**Macaca fascicularis PTGDS, Lipocln_cytosolic_FA-bd_dom domain-containing protein [A0A2K5WC06]**

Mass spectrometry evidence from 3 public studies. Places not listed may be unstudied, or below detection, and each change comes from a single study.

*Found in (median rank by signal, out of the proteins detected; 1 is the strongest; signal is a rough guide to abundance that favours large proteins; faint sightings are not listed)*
• sperm  rank 100 of 1500 (1 study)
• spinal cord  rank 580 of 5200 (1 study)
• cerebral cortex  rank 1300 of 5300 (1 study)

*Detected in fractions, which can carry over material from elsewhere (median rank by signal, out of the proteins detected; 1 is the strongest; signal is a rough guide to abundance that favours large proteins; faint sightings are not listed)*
• cerebral cortex, synaptosomes  rank 560 of 7900 (1 study)

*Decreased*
• sperm of adult cynomolgus macaques; cryopreservation without AFP III vs fresh: 2.4× (n=3)